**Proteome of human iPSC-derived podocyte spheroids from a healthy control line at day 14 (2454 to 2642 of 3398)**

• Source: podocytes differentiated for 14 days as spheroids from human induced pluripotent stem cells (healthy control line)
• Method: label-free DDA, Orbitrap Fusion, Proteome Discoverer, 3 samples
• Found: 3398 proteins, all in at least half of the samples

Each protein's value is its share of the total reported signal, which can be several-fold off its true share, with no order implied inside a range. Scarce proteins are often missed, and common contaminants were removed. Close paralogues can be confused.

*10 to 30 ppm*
symbol,accession,protein
ABCF2,Q9UG63,ATP-binding cassette sub-family F member 2
ABHD16A,O95870,Phosphatidylserine lipase ABHD16A
ACTR10,Q9NZ32,Actin-related protein 10
ADAM10,O14672,Disintegrin and metalloproteinase domain-containing protein 10
ADISSP,Q9GZN8,Adipose-secreted signaling protein
AKAP17A,Q02040,A-kinase anchor protein 17A
AKAP8,O43823,A-kinase anchor protein 8
AKT1,P31749,RAC-alpha serine/threonine-protein kinase
ALAD,P13716,Delta-aminolevulinic acid dehydratase
ALG5,Q9Y673,Dolichyl-phosphate beta-glucosyltransferase
APPL2,Q8NEU8,DCC-interacting protein 13-beta
ARSA,P15289,Arylsulfatase A
AS3MT,Q9HBK9,Arsenite methyltransferase
ASMTL,O95671,Probable bifunctional dTTP/UTP pyrophosphatase/methyltransferase protein
ATM,Q13315,Serine-protein kinase ATM
ATP6V1F,Q16864,V-type proton ATPase subunit F
BCL2L13,Q9BXK5,Bcl-2-like protein 13
BROX,Q5VW32,BRO1 domain-containing protein BROX
BTAF1,O14981,TATA-binding protein-associated factor 172
CASP3,P42574,Caspase-3
CDK4,P11802,Cyclin-dependent kinase 4
CDS2,O95674,Phosphatidate cytidylyltransferase 2
CKS1B,P61024,Cyclin-dependent kinases regulatory subunit 1
CLPTM1L,Q96KA5,Lipid scramblase CLPTM1L
COMMD9,Q9P000,COMM domain-containing protein 9
CXADR,P78310,Coxsackievirus and adenovirus receptor
DARS2,Q6PI48,"Aspartate--tRNA ligase, mitochondrial"
DCUN1D5,Q9BTE7,DCN1-like protein 5
DNTTIP2,Q5QJE6,Deoxynucleotidyltransferase terminal-interacting protein 2
EFL1,Q7Z2Z2,Elongation factor-like GTPase 1
EIF2B4,Q9UI10,Translation initiation factor eIF2B subunit delta
EIF2B5,Q13144,Translation initiation factor eIF2B subunit epsilon
EPB41L5,Q9HCM4,Band 4.1-like protein 5
ERGIC2,Q96RQ1,Endoplasmic reticulum-Golgi intermediate compartment protein 2
ERGIC3,Q9Y282,Endoplasmic reticulum-Golgi intermediate compartment protein 3
ESYT2,A0FGR8,Extended synaptotagmin-2
EXOSC5,Q9NQT4,Exosome complex component RRP46
FAH,P16930,Fumarylacetoacetase
FANCI,Q9NVI1,Fanconi anemia group I protein
FLII,Q13045,Protein flightless-1 homolog
FNDC3A,Q9Y2H6,Fibronectin type-III domain-containing protein 3A
FXR2,P51116,RNA-binding protein FXR2
GATAD2A,Q86YP4,Transcriptional repressor p66-alpha
GCA,P28676,Grancalcin
GEMIN5,Q8TEQ6,Gem-associated protein 5
GET4,Q7L5D6,Golgi to ER traffic protein 4 homolog
GLUL,P15104,Glutamine synthetase
GPAA1,O43292,GPI-anchor transamidase component GPAA1
GTF3C2,Q8WUA4,General transcription factor 3C polypeptide 2
GUK1,Q16774,Guanylate kinase
GULP1,Q9UBP9,PTB domain-containing engulfment adapter protein 1
HDDC2,Q7Z4H3,5'-deoxynucleotidase HDDC2
HELLS,Q9NRZ9,Lymphoid-specific helicase
HEXIM1,O94992,Protein HEXIM1
HOOK3,Q86VS8,Protein Hook homolog 3
HSPBP1,Q9NZL4,Hsp70-binding protein 1
KAT7,O95251,Histone acetyltransferase KAT7
KIDINS220,Q9ULH0,Kinase D-interacting substrate of 220 kDa
KIF11,P52732,Kinesin-like protein KIF11
KLC2,Q9H0B6,Kinesin light chain 2
KLC4,Q9NSK0,Kinesin light chain 4
LRRC57,Q8N9N7,Leucine-rich repeat-containing protein 57
MCMBP,Q9BTE3,Mini-chromosome maintenance complex-binding protein
MGST3,O14880,"Glutathione S-transferase 3, mitochondrial"
MRI1,Q9BV20,Methylthioribose-1-phosphate isomerase
MRPL14,Q6P1L8,Large ribosomal subunit protein uL14m
MRPL45,Q9BRJ2,Large ribosomal subunit protein mL45
MRPL47,Q9HD33,Large ribosomal subunit protein uL29m
MRPL53,Q96EL3,Large ribosomal subunit protein mL53
MRPS10,P82664,Small ribosomal subunit protein uS10m
MYL6B,P14649,Myosin light chain 6B
NAV1,Q8NEY1,Neuron navigator 1
NCBP3,Q53F19,Nuclear cap-binding protein subunit 3
NECAP2,Q9NVZ3,Adaptin ear-binding coat-associated protein 2
NIP7,Q9Y221,60S ribosome subunit biogenesis protein NIP7 homolog
NOC2L,Q9Y3T9,Nucleolar complex protein 2 homolog
NOC4L,Q9BVI4,Nucleolar complex protein 4 homolog
NUDCD3,Q8IVD9,NudC domain-containing protein 3
NUDT1,P36639,Oxidized purine nucleoside triphosphate hydrolase
NUP210,Q8TEM1,Nuclear pore membrane glycoprotein 210
OSBPL9,Q96SU4,Oxysterol-binding protein-related protein 9
PAK1,Q13153,Serine/threonine-protein kinase PAK 1
PBXIP1,Q96AQ6,Pre-B-cell leukemia transcription factor-interacting protein 1
PDGFRA,P16234,Platelet-derived growth factor receptor alpha
PDHX,O00330,"Pyruvate dehydrogenase protein X component, mitochondrial"
PIGT,Q969N2,GPI-anchor transamidase component PIGT
PIGU,Q9H490,GPI-anchor transamidase component PIGU
PLRG1,O43660,Pleiotropic regulator 1
POLR2G,P62487,DNA-directed RNA polymerase II subunit RPB7
POLR2M,P0CAP2,DNA-directed RNA polymerase II subunit GRINL1A
PPIP5K2,O43314,Inositol hexakisphosphate and diphosphoinositol-pentakisphosphate kinase 2
PPP1R12A,O14974,Protein phosphatase 1 regulatory subunit 12A
PPP2R5E,Q16537,Serine/threonine-protein phosphatase 2A 56 kDa regulatory subunit epsilon isoform
PPP4R1,Q8TF05,Serine/threonine-protein phosphatase 4 regulatory subunit 1
PRR12,Q9ULL5,Proline-rich protein 12
PTK2,Q05397,Focal adhesion kinase 1
PUM3,Q15397,Pumilio homolog 3
PWP1,Q13610,Periodic tryptophan protein 1 homolog
QTRT1,Q9BXR0,Queuine tRNA-ribosyltransferase catalytic subunit 1
RAB35,Q15286,Ras-related protein Rab-35
RAB8A,P61006,Ras-related protein Rab-8A
RAB8B,Q92930,Ras-related protein Rab-8B
RAI14,Q9P0K7,Ankycorbin
RAMAC,Q9BTL3,RNA guanine-N7 methyltransferase activating subunit
RBM15B,Q8NDT2,Putative RNA-binding protein 15B
RELA,Q04206,Transcription factor p65
RNASEH2A,O75792,Ribonuclease H2 subunit A
RRP1,P56182,Ribosomal RNA processing protein 1 homolog A
RRP1B,Q14684,Ribosomal RNA processing protein 1 homolog B
SCAMP2,O15127,Secretory carrier-associated membrane protein 2
SH3GLB2,Q9NR46,Endophilin-B2
SLC25A22,Q9H936,Mitochondrial glutamate carrier 1
SLC4A1AP,Q9BWU0,Kanadaptin
SPC24,Q8NBT2,Kinetochore protein Spc24
SPTLC1,O15269,Serine palmitoyltransferase 1
SREK1,Q8WXA9,Splicing regulatory glutamine/lysine-rich protein 1
SRR,Q9GZT4,Serine racemase
STAU2,Q9NUL3,Double-stranded RNA-binding protein Staufen homolog 2
STX7,O15400,Syntaxin-7
SYNJ2BP,P57105,Synaptojanin-2-binding protein
TATDN1,Q6P1N9,Deoxyribonuclease TATDN1
TBC1D15,Q8TC07,TBC1 domain family member 15
TBCE,Q15813,Tubulin-specific chaperone E
TERF2IP,Q9NYB0,Telomeric repeat-binding factor 2-interacting protein 1
THOC3,Q96J01,THO complex subunit 3
THUMPD3,Q9BV44,tRNA (guanine(6)-N(2))-methyltransferase THUMP3
TMTC3,Q6ZXV5,Protein O-mannosyl-transferase TMTC3
TNPO3,Q9Y5L0,Transportin-3
TPBG,Q13641,Trophoblast glycoprotein
TRIM33,Q9UPN9,E3 ubiquitin-protein ligase TRIM33
TSC22D1,Q15714,TSC22 domain family protein 1
UBE3A,Q05086,Ubiquitin-protein ligase E3A
UQCR10,Q9UDW1,Cytochrome b-c1 complex subunit 9
VAMP3,Q15836,Vesicle-associated membrane protein 3
WAPL,Q7Z5K2,Wings apart-like protein homolog
WASHC5,Q12768,WASH complex subunit 5
XAB2,Q9HCS7,Pre-mRNA-splicing factor SYF1
ZC3H11A,O75152,Zinc finger CCCH domain-containing protein 11A
ZC3HAV1L,Q96H79,Zinc finger CCCH-type antiviral protein 1-like

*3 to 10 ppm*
symbol,accession,protein name
ACAD8,Q9UKU7,"Isobutyryl-CoA dehydrogenase, mitochondrial"
ARMC6,Q6NXE6,Armadillo repeat-containing protein 6
ATG4B,Q9Y4P1,Cysteine protease ATG4B
AUH,Q13825,"Methylglutaconyl-CoA hydratase, mitochondrial"
C4A,P0C0L4,Complement C4-A
CCDC88A,Q3V6T2,Girdin
CHD2,O14647,Chromodomain-helicase-DNA-binding protein 2
CISD1,Q9NZ45,CDGSH iron-sulfur domain-containing protein 1
CNOT9,Q92600,CCR4-NOT transcription complex subunit 9
CNTFR,P26992,Ciliary neurotrophic factor receptor subunit alpha
CSTF2T,Q9H0L4,Cleavage stimulation factor subunit 2 tau variant
DCTN6,O00399,Dynactin subunit 6
DOCK1,Q14185,Dedicator of cytokinesis protein 1
EIF2B1,Q14232,Translation initiation factor eIF2B subunit alpha
EIF2B2,P49770,Translation initiation factor eIF2B subunit beta
ELP3,Q9H9T3,Elongator complex protein 3
ERMP1,Q7Z2K6,Endoplasmic reticulum metallopeptidase 1
EXOSC8,Q96B26,Exosome complex component RRP43
GALC,P54803,Galactocerebrosidase
GAPVD1,Q14C86,GTPase-activating protein and VPS9 domain-containing protein 1
GINS3,Q9BRX5,DNA replication complex GINS protein PSF3
GUSB,P08236,Beta-glucuronidase
HDHD3,Q9BSH5,Haloacid dehalogenase-like hydrolase domain-containing protein 3
MMP14,P50281,Matrix metalloproteinase-14
MTHFD2,P13995,"Bifunctional methylenetetrahydrofolate dehydrogenase/cyclohydrolase, mitochondrial"
NBN,O60934,Nibrin
NCK2,O43639,Cytoplasmic protein NCK2
NUDT4B,A0A024RBG1,Diphosphoinositol polyphosphate phosphohydrolase NUDT4B
OCRL,Q01968,Inositol polyphosphate 5-phosphatase OCRL
PAAF1,Q9BRP4,Proteasomal ATPase-associated factor 1
PALLD,Q8WX93,Palladin
PALS1,Q8N3R9,Protein PALS1
PCBD1,P61457,Pterin-4-alpha-carbinolamine dehydratase
PSME3IP1,Q9GZU8,PSME3-interacting protein
PSMG1,O95456,Proteasome assembly chaperone 1
PUS7,Q96PZ0,Pseudouridylate synthase 7 homolog
PYM1,Q9BRP8,Partner of Y14 and mago
RABGAP1,Q9Y3P9,Rab GTPase-activating protein 1
REXO2,Q9Y3B8,"Oligoribonuclease, mitochondrial"
SAR1B,Q9Y6B6,Small COPII coat GTPase SAR1B
SDF2L1,Q9HCN8,Stromal cell-derived factor 2-like protein 1
SMYD5,Q6GMV2,Protein-lysine N-trimethyltransferase SMYD5
SUN1,O94901,SUN domain-containing protein 1
TAF9B,Q9HBM6,Transcription initiation factor TFIID subunit 9B
TSC22D4,Q9Y3Q8,TSC22 domain family protein 4
UBE2C,O00762,Ubiquitin-conjugating enzyme E2 C
UTP4,Q969X6,U3 small nucleolar RNA-associated protein 4 homolog
VPS16,Q9H269,Vacuolar protein sorting-associated protein 16 homolog
VPS26C,O14972,Vacuolar protein sorting-associated protein 26C
ZC3H14,Q6PJT7,Zinc finger CCCH domain-containing protein 14